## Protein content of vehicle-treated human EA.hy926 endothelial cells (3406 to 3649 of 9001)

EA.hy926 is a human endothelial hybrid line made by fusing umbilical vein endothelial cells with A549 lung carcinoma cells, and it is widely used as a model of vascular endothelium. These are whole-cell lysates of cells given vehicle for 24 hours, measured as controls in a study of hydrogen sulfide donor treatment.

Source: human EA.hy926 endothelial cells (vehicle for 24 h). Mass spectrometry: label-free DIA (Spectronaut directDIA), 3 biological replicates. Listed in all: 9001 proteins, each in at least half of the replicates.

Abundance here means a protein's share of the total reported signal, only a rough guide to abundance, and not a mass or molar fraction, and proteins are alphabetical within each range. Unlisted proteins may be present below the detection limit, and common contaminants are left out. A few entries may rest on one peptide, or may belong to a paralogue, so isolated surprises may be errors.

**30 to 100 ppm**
gene_name	name
A0A2Z4N5U1	AbLIM1
AARS2	Alanine--tRNA ligase, mitochondrial
ABHD12	Lysophosphatidylserine lipase ABHD12
ABLIM3	Actin-binding LIM protein 3
ABT1	Activator of basal transcription 1
ACOT8	Acyl-coenzyme A thioesterase 8
ACTR5	Actin-related protein 5
AFG2A	ATPase family gene 2 protein homolog A
AGO1	Protein argonaute-1
AMFR	E3 ubiquitin-protein ligase AMFR
ANK2	Ankyrin 2
ANKRD50	Ankyrin repeat domain-containing protein 50
APOBEC3F	DNA dC->dU-editing enzyme APOBEC-3F
APPL2	DCC-interacting protein 13-beta
ARAF	Serine/threonine-protein kinase A-Raf
ARFGAP2	ADP-ribosylation factor GTPase-activating protein 2
ARHGAP40/HS3ST6/HS3ST3B1/…	Rho GTPase-activating protein 40
ARL5B	ADP-ribosylation factor-like protein 5B
ASAP2	Arf-GAP with SH3 domain, ANK repeat and PH domain-containing protein 2
ASF1A	Histone chaperone ASF1A
ASL	Argininosuccinate lyase
ATAD3B	ATPase family AAA domain-containing protein 3B
ATM	Serine-protein kinase ATM
B4DX42	Splicing factor 1
B4E2B5	MICOS complex subunit MIC60
B4E2L0	cAMP-dependent protein kinase
B4GAT1	Beta-1,4-glucuronyltransferase 1
BABAM2	BRISC and BRCA1-A complex member 2
BCKDHA	2-oxoisovalerate dehydrogenase subunit alpha, mitochondrial
BCL2L1	Bcl-2-like protein 1
BCL9L	B-cell CLL/lymphoma 9-like protein
BPTF	Nucleosome-remodeling factor subunit BPTF
BRD4	Bromodomain-containing protein 4
BRI3	Membrane protein BRI3
CAMSAP1	Calmodulin-regulated spectrin-associated protein 1
CANT1	Soluble calcium-activated nucleotidase 1
CARMIL1	F-actin-uncapping protein LRRC16A
CASK	Peripheral plasma membrane protein CASK
CBL	E3 ubiquitin-protein ligase CBL
CCDC71L	Coiled-coil domain-containing protein 71L
CCNB1	G2/mitotic-specific cyclin-B1
CDC42EP2	Cdc42 effector protein 2
CDK12	Cyclin-dependent kinase 12
CENPE	Centromere-associated protein E
CEP41	Centrosomal protein of 41 kDa
CFDP1	Craniofacial development protein 1
CHAF1A	Chromatin assembly factor 1 subunit A
CHCHD6	MICOS complex subunit MIC25
CHD8	Chromodomain-helicase-DNA-binding protein 8
CHP1	Calcineurin B homologous protein 1
CHURC1-FNTB	Protein farnesyltransferase subunit beta
CISD1	CDGSH iron-sulfur domain-containing protein 1
COA6	Cytochrome c oxidase assembly factor 6 homolog
COQ5	2-methoxy-6-polyprenyl-1,4-benzoquinol methylase, mitochondrial
COX1	Cytochrome c oxidase subunit 1
CPS1	Carbamoyl-phosphate synthase [ammonia], mitochondrial
CRAT	Carnitine O-acetyltransferase
CREB1	Cyclic AMP-responsive element-binding protein 1
CSNK2B	Casein kinase II subunit beta
CTDSPL2	CTD small phosphatase-like protein 2
CUSTOS	Protein CUSTOS
CUTA	Protein CutA
DAB2IP	Disabled homolog 2-interacting protein
DCAF7	DDB1- and CUL4-associated factor 7
DDX20	Probable ATP-dependent RNA helicase DDX20
DDX28	Probable ATP-dependent RNA helicase DDX28
DERPC	Decreased expression in renal and prostate cancer protein
DNASE1L1	Deoxyribonuclease-1-like 1
DOCK7	Dedicator of cytokinesis protein 7
DPM3	Dolichol-phosphate mannosyltransferase subunit 3
DRAP1	Dr1-associated corepressor
EHMT1	Histone-lysine N-methyltransferase EHMT1
ELAVL2	ELAV-like protein 2
EPM2AIP1	EPM2A-interacting protein 1
EPN3	Epsin-3
ERCC6	DNA excision repair protein ERCC-6
EYA3	Protein phosphatase EYA3
FAM133B/FAM133A	Protein FAM133B
FAM32A	Protein FAM32A
FAT4	Protocadherin Fat 4
FERMT1	Fermitin family homolog 1
FKBP9	Peptidyl-prolyl cis-trans isomerase FKBP9
FMNL2	Formin-like protein 2
FN3KRP	Ketosamine-3-kinase
FYCO1	FYVE and coiled-coil domain-containing protein 1
GALNS	N-acetylgalactosamine-6-sulfatase
GCDH	Glutaryl-CoA dehydrogenase, mitochondrial
GLMN	Glomulin
GPATCH11	G patch domain-containing protein 11
GTF3C4	General transcription factor 3C polypeptide 4
HDAC6	Protein deacetylase HDAC6
HECTD3	E3 ubiquitin-protein ligase HECTD3
HEXA	Beta-hexosaminidase subunit alpha
HK2	Hexokinase-2
HMGCL	Hydroxymethylglutaryl-CoA lyase, mitochondrial
HNRNPH2	Heterogeneous nuclear ribonucleoprotein H2
HPS6	BLOC-2 complex member HPS6
IGBP1	Immunoglobulin-binding protein 1
IGF2R	Cation-independent mannose-6-phosphate receptor
IL6ST	Interleukin-6 receptor subunit beta
INTS4	Integrator complex subunit 4
IQGAP3	Ras GTPase-activating-like protein IQGAP3
ISOC2	Isochorismatase domain-containing protein 2
ITGA4	Integrin alpha-4
ITPRID2	Protein ITPRID2
ITSN1	Intersectin-1
ITSN2	Intersectin-2
JUN	Transcription factor Jun
KDM5A	Lysine-specific demethylase 5A
KIAA1671	Uncharacterized protein KIAA1671
KIF20A	Kinesin-like protein KIF20A
KIFAP3	Kinesin-associated protein 3
KNSTRN	Small kinetochore-associated protein
LDAH	Lipid droplet-associated hydrolase
MAGOH	Protein mago nashi homolog
MAIP1	m-AAA protease-interacting protein 1, mitochondrial
MCAM	Cell surface glycoprotein MUC18
MECP2	Methyl-CpG-binding protein 2
METTL16	RNA N(6)-adenosine-methyltransferase METTL16
MON2	Protein MON2 homolog
MOV10	Helicase MOV-10
MPHOSPH10	U3 small nucleolar ribonucleoprotein protein MPP10
MRPL10	Large ribosomal subunit protein uL10m
MRPL12	Large ribosomal subunit protein bL12m
MRPL17	Large ribosomal subunit protein bL17m
MRPL21	Large ribosomal subunit protein bL21m
MRPS9	Small ribosomal subunit protein uS9m
MTG1	Mitochondrial ribosome-associated GTPase 1
MTOR	Serine/threonine-protein kinase mTOR
MTR	Methionine synthase
MYL2	Myosin light chain-2
NANP	N-acylneuraminate-9-phosphatase
NBAS	NBAS subunit of NRZ tethering complex
NDUFAF5	Arginine-hydroxylase NDUFAF5, mitochondrial
NECAP2	Adaptin ear-binding coat-associated protein 2
NEDD1	Protein NEDD1
NEMP1	Nuclear envelope integral membrane protein 1
NIF3L1	NIF3-like protein 1
NOL4L	Nucleolar protein 4-like
NOSIP	Nitric oxide synthase-interacting protein
NPHP3	Nephrocystin-3
NRDE2	Nuclear exosome regulator NRDE2
NRF1	Nuclear respiratory factor 1
NSD2	Histone-lysine N-methyltransferase NSD2
NUDT14	Uridine diphosphate glucose pyrophosphatase NUDT14
NUDT16L1	Tudor-interacting repair regulator protein
PAXBP1	PAX3- and PAX7-binding protein 1
PBK	Lymphokine-activated killer T-cell-originated protein kinase
PDCD2	Programmed cell death protein 2
PDF	Peptide deformylase, mitochondrial
PDZD11	PDZ domain-containing protein 11
PEX16	Peroxisomal membrane protein PEX16
PGM3	Phosphoacetylglucosamine mutase
PHC3	Polyhomeotic-like protein 3
PHKB	Phosphorylase b kinase regulatory subunit beta
PKP2	Plakophilin-2
PLAUR	Urokinase plasminogen activator surface receptor
PLTP	Phospholipid transfer protein
PMVK	Phosphomevalonate kinase
POGLUT2	Protein O-glucosyltransferase 2
POLD4	DNA polymerase delta subunit 4
POLR2H	DNA-directed RNA polymerases I, II, and III subunit RPABC3
PPHLN1	Periphilin-1
PPP1R13L	RelA-associated inhibitor
PPP2R5D	Serine/threonine-protein phosphatase 2A 56 kDa regulatory subunit delta isoform
PRKRA	Interferon-inducible double-stranded RNA-dependent protein kinase activator A
PRPSAP2	Phosphoribosyl pyrophosphate synthase-associated protein 2
PRR11	Proline-rich protein 11
PTBP3	Polypyrimidine tract-binding protein 3
PUM2	Pumilio homolog 2
Q9H6Y4	cDNA: FLJ21689 fis, clone COL09459
RAB23	Ras-related protein Rab-23
RAB8A	Ras-related protein Rab-8A
RABEPK	Rab9 effector protein with kelch motifs
RABGAP1	Rab GTPase-activating protein 1
RAP1A	Ras-related protein Rap-1A
RIDA	2-iminobutanoate/2-iminopropanoate deaminase
RMND1	Required for meiotic nuclear division protein 1 homolog
RNASEH2A	Ribonuclease H2 subunit A
RNF114	E3 ubiquitin-protein ligase RNF114
RNF214	RING finger protein 214
RPF1	Ribosome production factor 1
RRAGA	Ras-related GTP-binding protein A
SEC22A	Vesicle-trafficking protein SEC22a
SEPTIN10	Septin-10
SERINC1	Serine incorporator 1
SHCBP1	SHC SH2 domain-binding protein 1
SHKBP1	SH3KBP1-binding protein 1
SHTN1	Shootin-1
SIPA1	Signal-induced proliferation-associated protein 1
SLC39A14	Metal cation symporter ZIP14
SLC7A5	Large neutral amino acids transporter small subunit 1
SMAD4	Mothers against decapentaplegic homolog 4
SMAD5	Mothers against decapentaplegic homolog 5
SMARCAD1	SWI/SNF-related matrix-associated actin-dependent regulator of chromatin subfamily A containing DEAD/H box 1
SNCA	Alpha-synuclein
SNF8	Vacuolar-sorting protein SNF8
SNX9	Sorting nexin-9
SPAG5	Sperm-associated antigen 5
SPICE1	Spindle and centriole-associated protein 1
SRA1	Steroid receptor RNA activator 1
SRC	Proto-oncogene tyrosine-protein kinase Src
SRCAP	Helicase SRCAP
SRPK2	SRSF protein kinase 2
STXBP4	Syntaxin-binding protein 4
SYNE1	Nesprin-1
SYNJ2BP	Synaptojanin-2-binding protein
TBC1D1	TBC1 domain family member 1
TBC1D20	TBC1 domain family member 20
TBC1D9B	TBC1 domain family member 9B
TCAF2	TRPM8 channel-associated factor 2
TENT4B	Terminal nucleotidyltransferase 4B
TIMM17B	Mitochondrial import inner membrane translocase subunit Tim17-B
TIMM21	Mitochondrial import inner membrane translocase subunit Tim21
TIMM22	Mitochondrial import inner membrane translocase subunit Tim22
TMEM164	Transmembrane protein 164
TMEM192	Transmembrane protein 192
TMEM35B	Transmembrane protein 35B
TOM1L2	TOM1-like protein 2
TRAPPC1	Trafficking protein particle complex subunit 1
TRAPPC2L	Trafficking protein particle complex subunit 2-like protein
TRIM33	E3 ubiquitin-protein ligase TRIM33
TRIP6	Thyroid receptor-interacting protein 6
TRNT1	CCA tRNA nucleotidyltransferase 1, mitochondrial
TSPAN9	Tetraspanin-9
TUBA1C	Tubulin alpha-1C chain
URB2	Unhealthy ribosome biogenesis protein 2 homolog
UXS1	UDP-glucuronic acid decarboxylase 1
VAMP2	Vesicle-associated membrane protein 2
VASP	Vasodilator-stimulated phosphoprotein isoform 3
VEPH1	Ventricular zone-expressed PH domain-containing protein homolog 1
VPS37C	Vacuolar protein sorting-associated protein 37C
WDFY3	WD repeat and FYVE domain-containing protein 3
WDR70	WD repeat-containing protein 70
WRAP53	Telomerase Cajal body protein 1
XPC	DNA repair protein complementing XP-C cells
XPNPEP3	Xaa-Pro aminopeptidase 3
XYLB	Xylulose kinase
YIF1B	Protein YIF1B
ZC3H18	Zinc finger CCCH domain-containing protein 18
ZCCHC4	rRNA N(6)-adenosine-methyltransferase ZCCHC4
ZCCHC9	Zinc finger CCHC domain-containing protein 9
ZFHX4	Zinc finger homeobox protein 4
ZFYVE19	Abscission/NoCut checkpoint regulator